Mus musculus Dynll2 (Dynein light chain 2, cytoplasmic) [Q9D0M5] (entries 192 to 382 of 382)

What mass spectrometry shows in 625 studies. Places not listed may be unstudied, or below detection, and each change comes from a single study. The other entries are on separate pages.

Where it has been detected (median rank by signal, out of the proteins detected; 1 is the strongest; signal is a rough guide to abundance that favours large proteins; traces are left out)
- hepatocytes | rank 2300 of 7100 (2 studies, 1300 to 3300)
- muscle-tendon junction | rank 1600 of 3400 (1 study)
- NIH-3T3 cells | rank 1900 of 4900 (5 studies, 790 to 2900)
- GT1-7 cells | rank 1700 of 3700 (1 study)
- CD8+ T cells | rank 2200 of 6100 (8 studies, middle half 1600 to 3300)
- flexor digitorum brevis muscle | rank 1100 of 1700 (1 study)
- urine | rank 1300 of 2000 (1 study)
- full-grown oocytes | rank 1600 of 3200 (2 studies, 350 to 2900)
- Hoxb8-derived macrophages | rank 2100 of 5100 (2 studies, 1500 to 2600)
- MPC3 cells | rank 1500 of 2500 (1 study)
- tendon | rank 1600 of 3000 (2 studies, 1300 to 1800)
- gonadal adipose tissue | rank 2400 of 6400 (1 study)
- skin fibroblasts | rank 2200 of 5400 (1 study)
- proximal colon | rank 2400 of 5900 (1 study)
- primary myoblasts | rank 2400 of 6000 (1 study)
- E0771 cells | rank 2400 of 6000 (1 study)
- cortico-hippocampal neurons | rank 1900 of 3800 (1 study)
- gastric epithelial cells | rank 2100 of 4400 (1 study)
- cortical astrocytes | rank 2000 of 3900 (2 studies, 690 to 3200)
- Y1 cells | rank 1800 of 3400 (1 study)
- distal colon | rank 2500 of 6000 (1 study)
- bone marrow-derived dendritic cells | rank 1800 of 3200 (1 study)
- ileum | rank 2500 of 6100 (1 study)
- spleen T cells | rank 1900 of 3300 (1 study)
- kidney glomerulus | rank 3100 of 8800 (1 study)
- mast cells | rank 2700 of 6600 (1 study)
- pericytes | rank 2400 of 5000 (1 study)
- spinal cord macrophages | rank 3100 of 8400 (1 study)
- liver endothelial cells | rank 2200 of 4100 (1 study)
- muscle stem cells | rank 2700 of 5900 (2 studies, 1100 to 4300)
- B16-F10 cells | rank 3100 of 7400 (1 study)
- fibroblasts | rank 3200 of 7900 (1 study)
- jejunum | rank 3200 of 7600 (2 studies, 1200 to 5200)
- bEnd.3 cells | rank 2700 of 5600 (1 study)
- colon epithelial cells | rank 2800 of 5800 (4 studies, 1200 to 4400)
- cancer-associated fibroblasts | rank 2800 of 5500 (1 study)
- round spermatids | rank 3200 of 7000 (1 study)
- osteoclasts | rank 2200 of 3400 (1 study)
- forepaw | rank 2300 of 3500 (1 study)
- embryo head | rank 3300 of 7400 (1 study)
- cytotoxic T cells | rank 3200 of 6800 (3 studies, 2300 to 3200)
- J774A.1 cells | rank 3100 of 5900 (1 study)
- spermatogonia | rank 3100 of 5900 (2 studies, 2000 to 4200)
- colon epithelium (Mus musculus with Citrobacter rodentium) | rank 3200 of 6300 (1 study)
- back skin | rank 2500 of 3600 (1 study)
- anterior presomitic mesoderm | rank 3600 of 7500 (1 study)
- somites | rank 3600 of 7500 (1 study)
- posterior presomitic mesoderm | rank 3700 of 7400 (1 study)
- head | rank 3200 of 5800 (1 study)
- mini-oocytes | rank 3400 of 6000 (1 study)
- RAW264.7 cells | rank 3200 of 5300 (3 studies, 2100 to 3600)
- N9 microglia | rank 3500 of 6300 (1 study)
- NSC-34 cells | rank 3500 of 6300 (1 study)
- LLC cells | rank 3500 of 5500 (1 study)
- diaphragm | rank 3700 of 6100 (1 study)
- B16 cells | rank 3600 of 5600 (1 study)
- IMG microglial cells | rank 5700 of 8100 (1 study)

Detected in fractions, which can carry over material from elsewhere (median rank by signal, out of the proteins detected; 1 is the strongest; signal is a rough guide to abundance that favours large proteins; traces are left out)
- brain and spinal cord, myelin | rank 38 of 4400 (1 study)
- inferior colliculus, synaptosome-enriched P2 fraction | rank 59 of 4700 (1 study)
- brain, nucleus | rank 92 of 3100 (1 study)
- striatum, synaptic membranes | rank 110 of 2700 (2 studies, 66 to 150)
- cerebral cortex, cytosol | rank 210 of 8200 (1 study)
- cerebral cortex, synaptosomes | rank 240 of 8100 (1 study)
- lung, nuclear extract | rank 260 of 7400 (1 study)
- hippocampus, cytosol | rank 270 of 7800 (1 study)
- brain, pericentric heterochromatin | rank 170 of 2800 (1 study)
- gonadal white adipocytes, culture medium | rank 270 of 6900 (1 study)
- kidney, nuclear extract | rank 300 of 7200 (1 study)
- striatum, synaptosomes | rank 330 of 7800 (1 study)
- prefrontal cortex, synaptic membranes | rank 210 of 3100 (1 study)
- cortical neuron neurites, neurites | rank 280 of 4500 (1 study)
- hippocampus, synaptosomes | rank 280 of 4000 (4 studies, 130 to 480)
- cerebellum, synaptic membranes | rank 250 of 3000 (1 study)
- hippocampus, soluble fraction | rank 180 of 1500 (1 study)
- brain, myelin | rank 120 of 640 (5 studies, 56 to 220)
- brain, synaptoneurosomes | rank 350 of 4300 (1 study)
- synaptosomes | rank 310 of 3000 (1 study)
- cerebellar neurons, axons | rank 210 of 1100 (1 study)
- liver, nucleus | rank 320 of 2800 (1 study)
- cortical neuron soma, soma | rank 470 of 5800 (1 study)
- brain, synaptosomes | rank 270 of 1800 (1 study)
- liver, pericentric heterochromatin | rank 330 of 2100 (1 study)
- cortical neurons, axons | rank 250 of 1100 (1 study)
- striatum, extracellular vesicles | rank 210 of 790 (1 study)
- iKras PDAC cells, OOPS organic phase | rank 390 of 2800 (1 study)
- frontal cortex, synaptosomes | rank 400 of 2800 (1 study)
- B16-F10 cells, extracellular vesicles | rank 280 of 1300 (1 study)
- liver, nuclear extract | rank 630 of 6500 (1 study)
- embryonic stem cells, nuclear extract | rank 400 of 2700 (1 study)
- Melan-A cells, extracellular vesicles | rank 230 of 830 (1 study)
- cortical cultures, culture medium (Mus musculus with Human alphaherpesvirus 1) | rank 410 of 2600 (1 study)
- brain, extracellular vesicles | rank 340 of 1700 (4 studies, 240 to 350)
- hippocampus, synaptic membranes | rank 500 of 2900 (1 study)
- brain, mitochondria | rank 510 of 2700 (2 studies, 270 to 750)
- heart, decellularized extracellular matrix | rank 520 of 2600 (1 study)
- liver, membranes | rank 650 of 3500 (1 study)
- striatum synaptosomes, synaptosomes | rank 560 of 2500 (1 study)
- brain endothelial cells, extracellular vesicles | rank 780 of 4900 (1 study)
- cortical cultures, culture medium | rank 560 of 2500 (1 study)
- brain, membranes | rank 690 of 3700 (4 studies, 240 to 1200)
- embryonic stem cells, cytosol | rank 660 of 3300 (1 study)
- iKras PDAC cells, RNA-bound proteins (OOPS interface) | rank 640 of 2600 (1 study)
- cerebral cortex, synaptoneurosomes | rank 980 of 5500 (2 studies, 460 to 1500)
- brain endothelial cells, culture medium | rank 600 of 2000 (1 study)
- embryonic stem cells, chromatin | rank 1200 of 7900 (1 study)
- forebrain excitatory neurons, nucleus | rank 640 of 2100 (1 study)
- E0771 LM2 cells, plasma membrane | rank 810 of 3300 (1 study)
- liver, cytoplasm | rank 1300 of 6600 (1 study)
- embryonic stem cells, nucleus | rank 1200 of 4900 (2 studies, 660 to 1800)
- pluripotent stem cells, chromatin | rank 1500 of 5600 (1 study)
- heart left ventricle, soluble fraction | rank 1600 of 5500 (1 study)
- brain microvessels, microvascular fragments | rank 2500 of 9100 (1 study)

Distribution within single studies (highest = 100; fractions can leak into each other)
- podocytes 100, glomerular endothelial cells 34, mesangial cells 32
- brain 100, liver 35, kidney 31
- lung 100, kidney 67, thymus 67, spleen 48
- MII oocytes 100, late 2-cell embryo 68, 4-cell embryo 63, 8-cell embryo 56, down to blastocyst 18
- brain nucleus 100, brain pericentric heterochromatin 54, liver nucleus 34, liver pericentric heterochromatin 27
- microglia 100, BV-2 cells 35, cultured microglia 2
- brain 100, kidney 30, liver 28
- brain 100, heart 38, skeletal muscle 31, large intestine 30, down to bone marrow 7
- dorsal spinal cord 100, sciatic nerve 24, dorsal root ganglion 22
- retina 100, cone photoreceptors 62, rod photoreceptors 37

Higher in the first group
- anti-IgM (40 h) vs naive [B cells purified from lymph nodes of adult C57BL/6 mice]: 2x (n=3)
- anti-IgM + anti-CD40 (40 h) vs naive [B cells purified from lymph nodes of adult C57BL/6 mice]: 1.8x (n=3)
- Lamp2a knockout vs wild type [cortex and hippocampus of mouse brain]: 1.8x (n=3)
- 4 weeks vs 1 week of age [brain of C57BL/6J mice]: 2.7x (n=9)
- 2iL to serum/LIF for 1 day vs 2iL [mouse E14Tg2a embryonic stem cells]: 1.6x (n=3)
- Klhl13 and Dusp9 heterozygous deletion vs XX wild type [female 1.8 XX mouse embryonic stem cells]: 1.6x (n=6)
- epiblast-like cells (48 h differentiation) vs naive embryonic stem cells, both wild type [epiblast-like cells differentiated for 48 h from mouse J1 embryonic stem cells vs naive mouse J1 embryonic stem cells cultured in 2i/LIF]: 1.8x (n=3)
- 50 nM rapamycin (40 h) vs DMSO in Elp3 knockout cells [mouse EPP2 pancreatic cancer cells with doxycycline-induced Cas9]: 1.6x (n=5)
- 120 h vs 0 h [mouse embryonic stem cell-derived gastruloids]: 2.1x (n=3)
- postnatal day 1 vs embryonic day 15.5, wild type [whole lenses of postnatal day 1 C57BL/6J mice vs whole lenses of embryonic day 15.5 C57BL/6J mice]: 1.3x (n=3)
- postnatal day 30 vs postnatal day 1, wild type [whole lenses of postnatal day 30 C57BL/6J mice vs whole lenses of postnatal day 1 C57BL/6J mice]: 1.6x (n=3)
- hepatocyte Tsc1 knockout vs wild type [livers of adult female mice after 24 h fasting]: 1.5x (n=4)
- day 21 vs day 7 of osteogenic differentiation [matrix vesicles isolated from extracellular matrix of MC3T3-E1 mouse osteoblast cultures]: 1.6x (n=3)
- Ndufs4 knockout vs non-targeting control [allograft tumors of mouse melanoma cells grown in C57BL/6 mice]: 1.4x (n=4)
- postnatal day 5 vs day 2 [oocytes isolated from mouse ovaries]: 3.6x (n=6)
- postnatal day 10 vs day 5 [oocytes isolated from mouse ovaries]: 1.7x (n=6)
- round spermatids vs late diplotene spermatocytes [sorted male germ cells from mouse testis]: 2.7x (n=3)
- 14-week-old vs 4-week-old females [sciatic nerve of C57BL/6J mice]: 2.8x (n=3)

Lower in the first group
- high-fat diet vs regular chow diet, 6 months [aorta of Ldlr-deficient mice]: 1.7x (n=4)
- LPS and IL-4 (24 h) vs naive [CD19+ B cells sorted from lymph nodes of adult C57BL/6 mice]: 1.6x (n=3)
- anti-CD40 + IL-4 (40 h) vs naive [B cells purified from lymph nodes of adult C57BL/6 mice]: 2.4x (n=3)
- anti-IgM + IL-4 (40 h) vs naive [B cells purified from lymph nodes of adult C57BL/6 mice]: 1.9x (n=3)
- blastocyst vs full-grown oocyte [blastocysts from C57BL/6J female x PWK/PhJ male mice, cultured in vitro from 8-cell embryos vs full-grown oocytes of C57BL/6J female mice]: 11x (n=2)
- Cstb knockout vs wild type [cerebellar synaptosomes of postnatal day 14 mice]: 3.2x (n=5)
- neonatal vs normal-hearing adult [cochleae of male BALB/c mice vs cochleae of adult male BALB/c mice]: 2.2x (n=3)
- wild-type C. rodentium-attached cells (6 dpi) vs uninfected [EpCAM+ colonic epithelial cells sorted from distal colon of C57BL/6 mice]: 2.2x (n=3)
- CRM12 C. rodentium-attached cells (6 dpi) vs uninfected [EpCAM+ colonic epithelial cells sorted from distal colon of C57BL/6 mice]: 1.8x (n=3)
- C. rodentium-attached vs non-attached cells, wild-type infection at 6 dpi [EpCAM+ colonic epithelial cells sorted from distal colon of C57BL/6 mice]: 1.5x (n=3)
- C. rodentium-attached vs non-attached cells, CRM12 infection at 6 dpi [EpCAM+ colonic epithelial cells sorted from distal colon of C57BL/6 mice]: 1.3x (n=3)
- ZNG1 mutant vs wild type, both with Beng50 [cultured mouse cells with mutant ZNG1 vs cultured mouse cells with wild-type ZNG1]: 1.9x (n=4)
- serum/LIF steady state vs 2iL ground state [mouse E14Tg2a embryonic stem cells]: 1.5x (n=3)
- mTOR inhibitor (48 h) vs untreated [mouse E14 embryonic stem cells]: 2.3x (n=3)
- RAPIDASH eluate vs sucrose cushion pellet [ribosome-associated proteins enriched by RAPIDASH from mouse E14 embryonic stem cells vs ribosome-containing sucrose cushion pellet from mouse E14 embryonic stem cells]: 2.3x (n=3)
- COX10 knockout vs wild type [gastrocnemius muscle of adult male mice]: 1.9x (n=3)
- medium from Atg7 knockout adipocytes vs medium from wild type adipocytes, both on high-fat diet [medium conditioned for 24 h by gonadal white adipose tissue adipocytes from high-fat-diet-fed mice]: 1.8x (n=4)
- wild-type Citrobacter rodentium infection vs uninfected [intestinal epithelial cells isolated from the colon of mice]: 1.5x (n=2)
- anti-THSD7A IgG vs control IgG, in wild-type mice [isolated glomeruli of mice]: 1.7x (n=7)
- DEN-induced tumor vs saline-treated liver [mitochondria isolated from liver of adult C3H/HeJ mice]: 2.7x (n=8)
- DEN-induced tumor vs nontumor tissue of DEN-treated mice [mitochondria isolated from liver of adult C3H/HeJ mice]: 1.7x (n=9)
- Apc/Smad4 intestinal cancer cachexia vs wild-type littermates, females [liver of C57BL/6N-background mice]: 1.4x (n=2)
- Apc/Smad4 intestinal cancer cachexia vs wild-type littermates, males [liver of C57BL/6N-background mice]: 1.3x (n=2)
- SEKI melanoma xenograft cachexia vs tumour-free controls, males [liver of BALB/c nude mice]: 1.5x (n=2)
- CCl4 vs olive oil control [liver of male C57BL/6 mice]: 1.3x (n=3)
- bleomycin-induced fibrosis at day 28 vs healthy day 0 [lung tissue of mice]: 1.7x (n=4)
- bleomycin vs saline, in Vcan heterozygous mice [lung tissue of mice]: 6x (n=3)
- IL-4 and IL-33 vs untreated [cultured primary mouse mast cells]: 1.6x (n=4)
- Pkp2 conditional knockout vs control [right ventricle of mice]: 1.4x (n=5)
- human aromatase overexpression (AROM+) vs wild type [testis of 11-month-old male mice]: 2x (n=3)
- Mov10l1 conditional knockout vs littermate control [testes of adult mice]: 2.7x (n=5)

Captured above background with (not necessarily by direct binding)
- SMNDC1 pull-down vs control pull-down [alpha-TC1.6 mouse pancreatic alpha cells]: quantified only in SMNDC1 IP (n=2)
- anti-gephyrin antibody 3B11 pull-down vs control IgG pull-down [pull-downs with anti-gephyrin or control binders from cortex and hippocampus lysates of adult C57BL/6J mice vs pull-downs with control IgG from cortex and hippocampus lysates of adult C57BL/6J mice]: quantified only in 3B11 antibody (n=3, technical repeats)
- anti-gephyrin DARPin-hFc 27F3 pull-down vs control DARPin E3_5-hFc pull-down [pull-downs with anti-gephyrin or control binders from cortex and hippocampus lysates of adult C57BL/6J mice]: quantified only in DARPin 27F3 (n=3, technical repeats)
- anti-gephyrin DARPin-hFc 27G2 pull-down vs control DARPin E3_5-hFc pull-down [pull-downs with anti-gephyrin or control binders from cortex and hippocampus lysates of adult C57BL/6J mice]: quantified only in DARPin 27G2 (n=3, technical repeats)
- wild-type Morc3-3xFLAG rescue pull-down vs untagged control pull-down [anti-FLAG pull-downs from crosslinked chromatin of mouse embryonic stem cells]: quantified only in Morc3 wt rescue (n=3)
- PSD95-FLAG pull-down vs no-FLAG control [anti-FLAG pull-downs from hippocampus of P150 mice]: quantified only in P150 hippocampus WT (n=3)

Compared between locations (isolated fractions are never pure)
- brain capillary fraction vs whole brain lysate [Mus musculus]: 2.6x lower (n=4)
- isolated brain endothelial cells vs full brain tissue [Mus musculus]: 2.9x lower (n=4)
- cerebellum vs hippocampus, males [Mus musculus synaptic membranes]: 1.6x higher (n=4)
- dorsal spinal cord vs dorsal root ganglia [Mus musculus]: 4.5x higher (n=6)
- kidney vs brain [Mus musculus]: 3.3x lower (n=2)
- kidney vs brain [Mus musculus]: 3.4x lower (n=2)
- kidney vs liver, ZT4 [Mus musculus nuclear extract]: 2x higher (n=3)
- kidney vs liver, ZT10 [Mus musculus nuclear extract]: 1.8x higher (n=3)
- Lgr5-high cells vs Lgr5-low cells [Mus musculus]: 1.6x higher (n=12)
- liver vs brain [Mus musculus]: 2.8x lower (n=2)
- liver vs brain [Mus musculus]: 3.6x lower (n=2)
- lung vs liver, ZT10 [Mus musculus nuclear extract]: 1.6x higher (n=3)
- sorted mast cells vs total peritoneal exudate cells [Mus musculus]: 1.9x higher (n=6)
- podocytes vs endothelial cells [Mus musculus]: 2.6x higher (n=5)